## Insoluble protein fraction of cultured primary hepatocytes from liver-specific Cluh-knockout mice in basal medium [1-272 of 2180]

CLUH is an RNA-binding protein that binds mRNAs encoding nuclear-encoded mitochondrial proteins. It is highly expressed in liver, where it helps mitochondria adjust their metabolism to nutrient supply. Hepatocytes were isolated by collagenase perfusion from mice lacking Cluh in the liver and profiled after 24 h in glucose-rich DMEM with 5% serum. This page covers an insoluble fraction of those cells rather than the whole-cell proteome.

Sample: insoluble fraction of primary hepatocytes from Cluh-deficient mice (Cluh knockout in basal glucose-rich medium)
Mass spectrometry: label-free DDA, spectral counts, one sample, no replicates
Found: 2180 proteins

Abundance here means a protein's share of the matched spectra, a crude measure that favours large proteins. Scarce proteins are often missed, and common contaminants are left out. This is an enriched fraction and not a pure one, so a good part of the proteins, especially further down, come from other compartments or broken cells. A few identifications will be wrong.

Cps1 Carbamoyl-phosphate synthase [ammonia], mitochondrial: 6%, annotated in: mitochondrion and nucleus
Atp5f1b ATP synthase F(1) complex catalytic subunit beta, mitochondrial: 0.98%, annotated in: mitochondrion
Atp5f1a ATP synthase F(1) complex subunit alpha, mitochondrial: 0.78%, annotated in: mitochondrion and cell membrane
Acaa2 3-ketoacyl-CoA thiolase, mitochondrial: 0.74%, annotated in: mitochondrion
P4hb Protein disulfide-isomerase: 0.74%, annotated in: endoplasmic reticulum and melanosome
Hspd1 60 kDa heat shock protein, mitochondrial: 0.69%, annotated in: mitochondrion
Sardh Sarcosine dehydrogenase, mitochondrial: 0.59%, annotated in: mitochondrion
Glud1 Glutamate dehydrogenase 1, mitochondrial: 0.57%, annotated in: mitochondrion and endoplasmic reticulum
Hsp90b1 Endoplasmin: 0.55%, annotated in: endoplasmic reticulum and sarcoplasmic reticulum lumen
Hspa9 Stress-70 protein, mitochondrial: 0.52%, annotated in: mitochondrion and nucleus
Hspa5 Endoplasmic reticulum chaperone BiP: 0.51%, annotated in: endoplasmic reticulum and melanosome
Cat Catalase: 0.5%, annotated in: peroxisome
Rrbp1 Ribosome-binding protein 1: 0.49%, annotated in: endoplasmic reticulum
Krt18 Keratin, type I cytoskeletal 18: 0.45%, annotated in: nucleus and cytoplasm
Anxa6 Annexin A6: 0.43%, annotated in: cytoplasm and melanosome
Pc Pyruvate carboxylase, mitochondrial: 0.42%, annotated in: mitochondrion
Krt8 Keratin, type II cytoskeletal 8: 0.41%, annotated in: cytoplasm and nucleus
Aldh2 Aldehyde dehydrogenase, mitochondrial: 0.38%, annotated in: mitochondrion
Slc25a5 ADP/ATP translocase 2: 0.36%, annotated in: mitochondrion and membrane
Mdh2 Malate dehydrogenase, mitochondrial: 0.36%, annotated in: mitochondrion
Mttp Microsomal triglyceride transfer protein large subunit: 0.35%, annotated in: endoplasmic reticulum and Golgi
Pdia3 Protein disulfide-isomerase A3: 0.35%, annotated in: endoplasmic reticulum and melanosome
Dmgdh Dimethylglycine dehydrogenase, mitochondrial: 0.35%, annotated in: mitochondrion
Hspe1 10 kDa heat shock protein, mitochondrial: 0.33%, annotated in: mitochondrion
Aco2 Aconitate hydratase, mitochondrial: 0.33%, annotated in: mitochondrion
Actb Actin, cytoplasmic 1: 0.33%, annotated in: cytoplasm and cytoskeleton
Alb Albumin: 0.33%, annotated in: secreted
Atp5f1c ATP synthase F(1) complex subunit gamma, mitochondrial: 0.32%, annotated in: mitochondrion
Ugt1a1 UDP-glucuronosyltransferase 1A1: 0.32%, annotated in: endoplasmic reticulum
Hsd17b4 Peroxisomal multifunctional enzyme type 2: 0.31%, annotated in: peroxisome
Acox1 Peroxisomal acyl-coenzyme A oxidase 1: 0.3%, annotated in: peroxisome
Ass1 Argininosuccinate synthase: 0.3%, annotated in: cytoplasm and cytosol
Scp2 Sterol carrier protein 2: 0.3%, annotated in: cytoplasm and peroxisome
Ak2 Adenylate kinase 2, mitochondrial: 0.3%, annotated in: mitochondrion
Atp1a1 Sodium/potassium-transporting ATPase subunit alpha-1: 0.28%, annotated in: cell membrane and basolateral cell membrane
Ogdh 2-oxoglutarate dehydrogenase complex component E1: 0.28%, annotated in: mitochondrion and nucleus
Acsl1 Long-chain-fatty-acid--CoA ligase 1: 0.28%, annotated in: mitochondrion and peroxisome
Calr Calreticulin: 0.28%, annotated in: endoplasmic reticulum and cytoplasm
Got2 Aspartate aminotransferase, mitochondrial: 0.28%, annotated in: mitochondrion and cell membrane
Bhmt Betaine--homocysteine S-methyltransferase 1: 0.28%, annotated in: cytoplasm and cytosol
Slc25a13 Electrogenic aspartate/glutamate antiporter SLC25A13, mitochondrial: 0.27%, annotated in: mitochondrion
Maob Amine oxidase [flavin-containing] B: 0.27%, annotated in: mitochondrion
Aldh4a1 Delta-1-pyrroline-5-carboxylate dehydrogenase, mitochondrial: 0.27%, annotated in: mitochondrion
Aldh6a1 Methylmalonate-semialdehyde/malonate-semialdehyde dehydrogenase [acylating], mitochondrial: 0.26%, annotated in: mitochondrion
Ces1d Carboxylesterase 1D: 0.26%, annotated in: endoplasmic reticulum and cytoplasm
Etfa Electron transfer flavoprotein subunit alpha, mitochondrial: 0.26%, annotated in: mitochondrion
Acaa1b 3-ketoacyl-CoA thiolase B, peroxisomal: 0.26%, annotated in: peroxisome
Sdha Succinate dehydrogenase [ubiquinone] flavoprotein subunit, mitochondrial: 0.25%, annotated in: mitochondrion
Otc Ornithine transcarbamylase, mitochondrial: 0.25%, annotated in: mitochondrion
Hadh Hydroxyacyl-coenzyme A dehydrogenase, mitochondrial: 0.25%, annotated in: mitochondrion and nucleus
Rpn1 Dolichyl-diphosphooligosaccharide--protein glycosyltransferase subunit 1: 0.25%, annotated in: endoplasmic reticulum
Ehhadh Peroxisomal bifunctional enzyme: 0.24%, annotated in: peroxisome
Hmgcs2 Hydroxymethylglutaryl-CoA synthase, mitochondrial: 0.24%, annotated in: mitochondrion
Ephx1 Epoxide hydrolase 1: 0.24%, annotated in: microsome membrane and endoplasmic reticulum
Uox Uricase: 0.24%, annotated in: peroxisome and mitochondrion
Hspa8 Heat shock cognate 71 kDa protein: 0.23%, annotated in: cytoplasm and melanosome
Cyp2a12 Cytochrome P450 2A12: 0.22%, annotated in: endoplasmic reticulum and microsome membrane
Aldh1l1 Cytosolic 10-formyltetrahydrofolate dehydrogenase: 0.22%, annotated in: cytoplasm and cytosol
Ces1f Carboxylesterase 1F: 0.22%, annotated in: lipid droplet and cytoplasm
Pdia4 Protein disulfide-isomerase A4: 0.22%, annotated in: endoplasmic reticulum and melanosome
Ephx2 Bifunctional epoxide hydrolase 2: 0.22%, annotated in: cytoplasm and peroxisome
Lrpprc Leucine-rich PPR motif-containing protein, mitochondrial: 0.21%, annotated in: mitochondrion and nucleus
Cyp2a5 Cytochrome P450 2A5: 0.21%, annotated in: endoplasmic reticulum and microsome membrane
Acadm Medium-chain specific acyl-CoA dehydrogenase, mitochondrial: 0.21%, annotated in: mitochondrion
Fmo5 Flavin-containing monooxygenase 5: 0.21%, annotated in: microsome membrane and endoplasmic reticulum
Hadha Trifunctional enzyme subunit alpha, mitochondrial: 0.2%, annotated in: mitochondrion
Vdac1 Non-selective voltage-gated ion channel VDAC1: 0.2%, annotated in: mitochondrion and cell membrane
Hdlbp Vigilin: 0.2%, annotated in: cytoplasm and nucleus
Por NADPH--cytochrome P450 reductase: 0.19%, annotated in: endoplasmic reticulum
Atp5pd ATP synthase peripheral stalk subunit d, mitochondrial: 0.19%, annotated in: mitochondrion
Cyp2c29 Cytochrome P450 2C29: 0.19%, annotated in: endoplasmic reticulum and microsome membrane
Hyou1 Hypoxia up-regulated protein 1: 0.19%, annotated in: endoplasmic reticulum
Aldob Fructose-bisphosphate aldolase B: 0.19%, annotated in: cytoplasm and cytosol
Slc27a2 Long-chain fatty acid transport protein 2: 0.18%, annotated in: endoplasmic reticulum and peroxisome
C3 Complement C3: 0.18%, annotated in: secreted and cell surface
Plec Plectin: 0.18%, annotated in: cytoplasm and cytoskeleton
Acsm1 Acyl-coenzyme A synthetase ACSM1, mitochondrial: 0.18%, annotated in: mitochondrion
Tf Serotransferrin: 0.18%, annotated in: secreted
Etfb Electron transfer flavoprotein subunit beta: 0.18%, annotated in: mitochondrion
Glyat Glycine N-acyltransferase: 0.18%, annotated in: mitochondrion
Decr1 2,4-dienoyl-CoA reductase [(3E)-enoyl-CoA-producing], mitochondrial: 0.18%, annotated in: mitochondrion
Ncl Nucleolin: 0.18%, annotated in: nucleus and nucleolus
Ces1 Liver carboxylesterase 1: 0.17%, annotated in: endoplasmic reticulum and cytoplasm
Hsd11b1 11-beta-hydroxysteroid dehydrogenase 1: 0.17%, annotated in: endoplasmic reticulum
Ugt2b5 glucuronosyltransferase: 0.17%
Sod2 Superoxide dismutase [Mn], mitochondrial: 0.17%, annotated in: mitochondrion
Aass Alpha-aminoadipic semialdehyde synthase, mitochondrial: 0.17%, annotated in: mitochondrion
Nnt NAD(P) transhydrogenase, mitochondrial: 0.17%, annotated in: mitochondrion
Shmt2 Serine hydroxymethyltransferase, mitochondrial: 0.17%, annotated in: mitochondrion and cytoplasm
Acadvl Very long-chain specific acyl-CoA dehydrogenase, mitochondrial: 0.16%, annotated in: mitochondrion
Hadhb Trifunctional enzyme subunit beta, mitochondrial: 0.16%, annotated in: mitochondrion and endoplasmic reticulum
Atp2a2 Sarcoplasmic/endoplasmic reticulum calcium ATPase 2: 0.16%, annotated in: endoplasmic reticulum and sarcoplasmic reticulum membrane
Uqcrc1 Cytochrome b-c1 complex subunit 1, mitochondrial: 0.16%, annotated in: mitochondrion
Mgst1 Microsomal glutathione S-transferase 1: 0.16%, annotated in: endoplasmic reticulum and mitochondrion
Hacl1 2-hydroxyacyl-CoA lyase 1: 0.16%, annotated in: peroxisome
Oat Ornithine aminotransferase, mitochondrial: 0.16%, annotated in: mitochondrion
Aldh7a1 Alpha-aminoadipic semialdehyde dehydrogenase: 0.15%, annotated in: cytoplasm and cytosol
Sdhb Succinate dehydrogenase [ubiquinone] iron-sulfur subunit, mitochondrial: 0.15%, annotated in: mitochondrion
Prodh Proline dehydrogenase 1, mitochondrial: 0.15%, annotated in: mitochondrion
Aifm1 Apoptosis-inducing factor 1, mitochondrial: 0.15%, annotated in: mitochondrion and cytoplasm
Eci1 Enoyl-CoA delta isomerase 1, mitochondrial: 0.15%, annotated in: mitochondrion
Acsl5 Long-chain-fatty-acid--CoA ligase 5: 0.15%, annotated in: mitochondrion and endoplasmic reticulum
Aldh1b1 Aldehyde dehydrogenase X, mitochondrial: 0.15%, annotated in: mitochondrion
Phb1 Prohibitin 1: 0.15%, annotated in: mitochondrion and nucleus
Abcb11 Bile salt export pump: 0.15%, annotated in: apical cell membrane and recycling endosome membrane
Atad3a ATPase family AAA domain-containing protein 3A: 0.15%, annotated in: mitochondrion
Ca3 Carbonic anhydrase 3: 0.15%, annotated in: cytoplasm
Ganab Neutral alpha-glucosidase AB: 0.15%, annotated in: endoplasmic reticulum and Golgi
Aldh1a1 Aldehyde dehydrogenase 1A1: 0.14%, annotated in: cytoplasm and cytosol
Phb2 Prohibitin-2: 0.14%, annotated in: mitochondrion and cytoplasm
Mybbp1a Myb-binding protein 1A: 0.14%, annotated in: nucleus and nucleolus
Hsp90ab1 Heat shock protein HSP 90-beta: 0.14%, annotated in: cytoplasm and melanosome
Snd1 Staphylococcal nuclease domain-containing protein 1: 0.14%, annotated in: cytoplasm and nucleus
Ddx21 Nucleolar RNA helicase 2: 0.14%, annotated in: nucleus and nucleolus
Adh1 Alcohol dehydrogenase 1: 0.14%, annotated in: cytoplasm
Pdia5 Protein disulfide-isomerase A5: 0.14%, annotated in: endoplasmic reticulum
Ugt2b34 UDP-glucuronosyltransferase: 0.14%
Hnrnpm Heterogeneous nuclear ribonucleoprotein M: 0.14%, annotated in: nucleus
Aldh3a2 Aldehyde dehydrogenase family 3 member A2: 0.14%, annotated in: membrane and microsome membrane
Canx Calnexin: 0.14%, annotated in: endoplasmic reticulum and mitochondrion
Lmna Prelamin-A/C: 0.14%, annotated in: nucleus and nucleoplasm
Fasn Fatty acid synthase: 0.14%, annotated in: cytoplasm and melanosome
Uqcrc2 Cytochrome b-c1 complex subunit 2, mitochondrial: 0.13%, annotated in: mitochondrion
Rpl3 Large ribosomal subunit protein uL3: 0.13%, annotated in: nucleus and nucleolus
Erap1 Endoplasmic reticulum aminopeptidase 1: 0.13%, annotated in: endoplasmic reticulum
Acat1 Acetyl-CoA acetyltransferase, mitochondrial: 0.13%, annotated in: mitochondrion
Aadac Arylacetamide deacetylase: 0.13%, annotated in: endoplasmic reticulum and microsome membrane
Mug2 Murinoglobulin-2: 0.13%, annotated in: secreted
Sucla2 Succinate--CoA ligase [ADP-forming] subunit beta, mitochondrial: 0.13%, annotated in: mitochondrion
Eef1a1 Elongation factor 1-alpha 1: 0.13%, annotated in: cytoplasm and nucleus
Ces2e Pyrethroid hydrolase Ces2e: 0.13%, annotated in: microsome
Pgrmc1 Membrane-associated progesterone receptor component 1: 0.13%, annotated in: microsome membrane and endoplasmic reticulum
Fbp1 Fructose-1,6-bisphosphatase 1: 0.13%
Gm4952 Glycine N-acyltransferase-like protein: 0.13%, annotated in: mitochondrion
Vwa8 von Willebrand factor A domain-containing protein 8: 0.13%, annotated in: mitochondrion
Cyp1a2 Cytochrome P450 1A2: 0.13%, annotated in: endoplasmic reticulum and microsome membrane
Sfxn1 Sideroflexin-1: 0.13%, annotated in: mitochondrion
Cyb5a Cytochrome b5: 0.13%, annotated in: endoplasmic reticulum and microsome membrane
Abcd3 ATP-binding cassette sub-family D member 3: 0.13%, annotated in: peroxisome
Mia3 Transport and Golgi organization protein 1 homolog: 0.13%, annotated in: endoplasmic reticulum
Ces3a Carboxylesterase 3A: 0.13%, annotated in: endoplasmic reticulum
Anxa5 Annexin A5: 0.13%
Acad11 Acyl-CoA dehydrogenase family member 11: 0.13%, annotated in: peroxisome and mitochondrion
Cyp2e1 Cytochrome P450 2E1: 0.12%, annotated in: endoplasmic reticulum and microsome membrane
Suclg2 Succinate--CoA ligase [GDP-forming] subunit beta, mitochondrial: 0.12%, annotated in: mitochondrion
Lman1 Protein ERGIC-53: 0.12%, annotated in: endoplasmic reticulum and Golgi
Cyp2d26 Cytochrome P450 2D26: 0.12%, annotated in: endoplasmic reticulum and microsome membrane
Sptan1 Spectrin alpha chain, non-erythrocytic 1: 0.12%, annotated in: cytoplasm and cytoskeleton
Echs1 Enoyl-CoA hydratase, mitochondrial: 0.12%, annotated in: mitochondrion
Immt MICOS complex subunit Mic60: 0.12%, annotated in: mitochondrion
Cyp2f2 Cytochrome P450 2F2: 0.12%, annotated in: endoplasmic reticulum and microsome membrane
Sod1 Superoxide dismutase [Cu-Zn]: 0.12%, annotated in: cytoplasm and nucleus
Idh2 Isocitrate dehydrogenase [NADP], mitochondrial: 0.12%, annotated in: mitochondrion
Ppib Peptidyl-prolyl cis-trans isomerase B: 0.12%, annotated in: endoplasmic reticulum and melanosome
Bphl Serine hydrolase BPHL: 0.12%, annotated in: mitochondrion
Fmo3 Flavin-containing monooxygenase 3: 0.12%, annotated in: microsome membrane and endoplasmic reticulum
Acsf2 Medium-chain acyl-CoA ligase ACSF2, mitochondrial: 0.12%, annotated in: mitochondrion
Atp5pb ATP synthase peripheral stalk subunit b, mitochondrial: 0.12%, annotated in: mitochondrion
Cyb5r3 NADH-cytochrome b5 reductase 3: 0.12%, annotated in: endoplasmic reticulum and mitochondrion
Gsta3 Glutathione S-transferase A3: 0.12%, annotated in: cytoplasm
Arg1 Arginase-1: 0.12%, annotated in: cytoplasm and cytoplasmic granule
Slc27a5 Long-chain fatty acid transport protein 5: 0.12%, annotated in: endoplasmic reticulum and microsome
Nipsnap1 Protein NipSnap homolog 1: 0.12%, annotated in: mitochondrion
Gstk1 Glutathione S-transferase kappa 1: 0.12%, annotated in: mitochondrion
Rdh7 Retinol dehydrogenase 7: 0.12%, annotated in: microsome and endoplasmic reticulum
Eno1 Alpha-enolase: 0.12%, annotated in: cytoplasm and cell membrane
Apoe Apolipoprotein E: 0.12%, annotated in: secreted and extracellular space
Iqgap2 Ras GTPase-activating-like protein IQGAP2: 0.11%
Myh9 Myosin-9: 0.11%, annotated in: cytoplasm and cytoskeleton
Cyp2c40 Cytochrome P450 2C40: 0.11%, annotated in: endoplasmic reticulum and microsome membrane
Ndufs1 NADH-ubiquinone oxidoreductase 75 kDa subunit, mitochondrial: 0.11%, annotated in: mitochondrion
Pipox Peroxisomal sarcosine oxidase: 0.11%, annotated in: peroxisome
Gcdh Glutaryl-CoA dehydrogenase, mitochondrial: 0.11%, annotated in: mitochondrion
Apob Apolipoprotein B-100: 0.11%, annotated in: cytoplasm and secreted
Ugt2b36 UDP-glucuronosyltransferase: 0.11%
Gapdh Glyceraldehyde-3-phosphate dehydrogenase: 0.11%, annotated in: cytoplasm and cytosol
Uggt1 UDP-glucose:glycoprotein glucosyltransferase 1: 0.11%, annotated in: endoplasmic reticulum
Gpd2 Glycerol-3-phosphate dehydrogenase, mitochondrial: 0.11%, annotated in: mitochondrion
Pgk1 Phosphoglycerate kinase 1: 0.11%, annotated in: cytoplasm and cytosol
Acadl Long-chain specific acyl-CoA dehydrogenase, mitochondrial: 0.11%, annotated in: mitochondrion
Asl Argininosuccinate lyase: 0.11%
Pabpc1 Polyadenylate-binding protein 1: 0.11%, annotated in: cytoplasm and stress granule
Apoa1 Apolipoprotein A-I: 0.11%, annotated in: secreted
Dhrs4 Dehydrogenase/reductase SDR family member 4: 0.11%, annotated in: peroxisome
Tufm Elongation factor Tu, mitochondrial: 0.11%, annotated in: mitochondrion
Mtarc2 Mitochondrial amidoxime reducing component 2: 0.11%, annotated in: mitochondrion and peroxisome
Lonp1 Lon protease homolog, mitochondrial: 0.11%, annotated in: mitochondrion
Fabp1 Fatty acid-binding protein, liver: 0.11%, annotated in: cytoplasm
Ndufs2 NADH dehydrogenase [ubiquinone] iron-sulfur protein 2, mitochondrial: 0.11%, annotated in: mitochondrion
Ahcy Adenosylhomocysteinase: 0.11%, annotated in: cytoplasm and melanosome
Fmo1 Flavin-containing monooxygenase 1: 0.1%, annotated in: endoplasmic reticulum
Plin2 Perilipin-2: 0.1%, annotated in: membrane and lipid droplet
Cycs Cytochrome c, somatic: 0.1%, annotated in: mitochondrion
Acads Short-chain specific acyl-CoA dehydrogenase, mitochondrial: 0.1%, annotated in: mitochondrion
Rps3a Small ribosomal subunit protein eS1: 0.1%, annotated in: cytoplasm and nucleus
Cyp27a1 Sterol 26-hydroxylase, mitochondrial: 0.1%, annotated in: mitochondrion
Etfdh Electron transfer flavoprotein-ubiquinone oxidoreductase, mitochondrial: 0.1%, annotated in: mitochondrion
Aldh9a1 4-trimethylaminobutyraldehyde dehydrogenase: 0.1%, annotated in: cytoplasm and cytosol
Man2a1 Alpha-mannosidase 2: 0.1%, annotated in: Golgi
Gpx1 Glutathione peroxidase 1: 0.1%, annotated in: cytoplasm and mitochondrion
Rpn2 Dolichyl-diphosphooligosaccharide--protein glycosyltransferase subunit 2: 0.1%, annotated in: endoplasmic reticulum
Rpl5 Large ribosomal subunit protein uL18: 0.1%, annotated in: cytoplasm and nucleus
Idh1 Isocitrate dehydrogenase [NADP] cytoplasmic: 0.1%, annotated in: cytoplasm and cytosol
Eef2 Elongation factor 2: 0.1%, annotated in: cytoplasm and nucleus
Hibadh 3-hydroxyisobutyrate dehydrogenase, mitochondrial: 0.1%, annotated in: mitochondrion
Gldc Glycine dehydrogenase (decarboxylating), mitochondrial: 0.1%, annotated in: mitochondrion
Hsdl2 Hydroxysteroid dehydrogenase-like protein 2: 0.1%, annotated in: peroxisome and mitochondrion
Gulo L-gulonolactone oxidase: 0.1%, annotated in: microsome membrane and endoplasmic reticulum
Cpt1a Carnitine O-palmitoyltransferase 1, liver isoform: 0.1%, annotated in: mitochondrion
Ak3 GTP:AMP phosphotransferase AK3, mitochondrial: 0.1%, annotated in: mitochondrion
Ech1 Delta(3,5)-Delta(2,4)-dienoyl-CoA isomerase, mitochondrial: 0.1%, annotated in: mitochondrion and peroxisome
Tpr Nucleoprotein TPR: 0.099%, annotated in: nucleus and nuclear pore complex
Prdx1 Peroxiredoxin-1: 0.099%, annotated in: cytoplasm
Slc25a3 Solute carrier family 25 member 3: 0.099%, annotated in: mitochondrion
Ugt2a3 UDP-glucuronosyltransferase 2A3: 0.099%, annotated in: membrane
Crot Peroxisomal carnitine O-octanoyltransferase: 0.099%, annotated in: peroxisome
Chdh Choline dehydrogenase, mitochondrial: 0.099%, annotated in: mitochondrion
Atp5po ATP synthase peripheral stalk subunit OSCP, mitochondrial: 0.097%, annotated in: mitochondrion
Cs Citrate synthase, mitochondrial: 0.097%, annotated in: mitochondrion
Dbt Lipoamide acyltransferase component of branched-chain alpha-keto acid dehydrogenase complex, mitochondrial: 0.097%, annotated in: mitochondrion
Npm1 Nucleophosmin: 0.097%, annotated in: nucleus and nucleolus
Cpox Oxygen-dependent coproporphyrinogen-III oxidase, mitochondrial: 0.097%, annotated in: mitochondrion
Acot13 Acyl-coenzyme A thioesterase 13: 0.097%, annotated in: cytoplasm and cytosol
Bdh1 D-beta-hydroxybutyrate dehydrogenase, mitochondrial: 0.095%, annotated in: mitochondrion
Hpd 4-hydroxyphenylpyruvate dioxygenase: 0.095%, annotated in: cytoplasm and endoplasmic reticulum
Cyb5b Cytochrome b5 type B: 0.095%, annotated in: mitochondrion
Flnb Filamin-B: 0.095%, annotated in: cytoplasm and cell cortex
Sord Sorbitol dehydrogenase: 0.095%, annotated in: mitochondrion and cell projection
Abat 4-aminobutyrate aminotransferase, mitochondrial: 0.095%, annotated in: mitochondrion
Vcp Transitional endoplasmic reticulum ATPase: 0.095%, annotated in: cytoplasm and cytosol
Prdx3 Thioredoxin-dependent peroxide reductase, mitochondrial: 0.095%, annotated in: mitochondrion and cytoplasm
Bcap31 B-cell receptor-associated protein 31: 0.095%, annotated in: endoplasmic reticulum
Anxa2 Annexin A2: 0.093%, annotated in: secreted and extracellular space
Rps4x Small ribosomal subunit protein eS4: 0.093%, annotated in: cytoplasm and nucleus
Rps27a Ubiquitin-ribosomal protein eS31 fusion protein: 0.093%, annotated in: cytoplasm and nucleus
Fh Fumarate hydratase, mitochondrial: 0.093%, annotated in: mitochondrion and cytoplasm
Mmut Methylmalonyl-CoA mutase, mitochondrial: 0.093%, annotated in: mitochondrion and cytoplasm
Dld Dihydrolipoyl dehydrogenase, mitochondrial: 0.093%, annotated in: mitochondrion and nucleus
Cyp2c54 Cytochrome P450 2C54: 0.091%, annotated in: endoplasmic reticulum and microsome membrane
Lrrc8d Volume-regulated anion channel subunit LRRC8D: 0.091%, annotated in: cell membrane and endoplasmic reticulum
Hnrnpa2b1 Heterogeneous nuclear ribonucleoproteins A2/B1: 0.091%, annotated in: nucleus and nucleoplasm
Ces2a Pyrethroid hydrolase Ces2a: 0.091%, annotated in: microsome
Anxa4 Annexin A4: 0.091%, annotated in: zymogen granule membrane
Agxt2 Alanine--glyoxylate aminotransferase 2, mitochondrial: 0.091%, annotated in: mitochondrion
Uqcrb Cytochrome b-c1 complex subunit 7: 0.089%, annotated in: mitochondrion
Timm44 Mitochondrial import inner membrane translocase subunit TIM44: 0.089%, annotated in: mitochondrion
Trap1 Heat shock protein 75 kDa, mitochondrial: 0.089%, annotated in: mitochondrion
Pygl Glycogen phosphorylase, liver form: 0.089%, annotated in: cytoplasm and cytosol
Tomm70 Mitochondrial import receptor subunit TOM70: 0.089%, annotated in: mitochondrion
Acox2 Peroxisomal acyl-coenzyme A oxidase 2: 0.089%, annotated in: peroxisome
Rplp0 Large ribosomal subunit protein uL10: 0.089%, annotated in: nucleus and cytoplasm
Cpt2 Carnitine O-palmitoyltransferase 2, mitochondrial: 0.087%, annotated in: mitochondrion
Gc Vitamin D-binding protein: 0.087%, annotated in: secreted
Baat Bile acid-CoA:amino acid N-acyltransferase: 0.087%, annotated in: cytoplasm and cytosol
Pdia6 Protein disulfide-isomerase A6: 0.087%, annotated in: endoplasmic reticulum and cell membrane
Dnajc3 DnaJ homolog subfamily C member 3: 0.085%, annotated in: endoplasmic reticulum
Pdzk1 Na(+)/H(+) exchange regulatory cofactor NHE-RF3: 0.085%, annotated in: membrane and cell membrane
Gm6793 Heterogeneous nuclear ribonucleoprotein A3: 0.085%
Abcc2 ATP-binding cassette sub-family C member 2: 0.085%, annotated in: apical cell membrane
Prdx5 Peroxiredoxin-5, mitochondrial: 0.085%, annotated in: mitochondrion and cytoplasm
Dpp4 Dipeptidyl peptidase 4: 0.085%, annotated in: secreted and cell membrane
Atp5pf ATP synthase peripheral stalk subunit F6, mitochondrial: 0.085%, annotated in: mitochondrion
Entpd5 Ectonucleoside triphosphate diphosphohydrolase 5: 0.085%, annotated in: endoplasmic reticulum and secreted
Acad10 Acyl-CoA dehydrogenase family member 10: 0.085%
Dhtkd1 2-oxoadipate dehydrogenase complex component E1: 0.085%, annotated in: mitochondrion
Nomo1 BOS complex subunit NOMO1: 0.085%, annotated in: endoplasmic reticulum
Tst Thiosulfate sulfurtransferase: 0.083%, annotated in: mitochondrion
Calu Calumenin: 0.083%, annotated in: endoplasmic reticulum and Golgi
Hmgcl Hydroxymethylglutaryl-CoA lyase, mitochondrial: 0.083%, annotated in: mitochondrion and peroxisome
Ugt2b1 UDP-glucuronosyltransferase: 0.083%
Rdx Radixin: 0.083%, annotated in: cell membrane and cytoplasm
Serpina1d Alpha-1-antitrypsin 1-4: 0.081%, annotated in: secreted

The urea-cycle enzyme carbamoyl-phosphate synthase 1 leads the list by a wide margin, ahead of ATP synthase subunits, mitochondrial chaperones (HSP60, mortalin) and many matrix enzymes of amino acid, one-carbon and fatty acid metabolism, which is typical of hepatocyte mitochondria. ER chaperones and protein disulfide-isomerases, peroxisomal beta-oxidation enzymes and the hepatocyte keratins 8 and 18 are also prominent, as expected for a membrane- and organelle-rich insoluble fraction. Values are each protein's share of the spectral counts in this fraction, not amounts, and because this is a fraction the ranking does not reflect whole-cell abundance.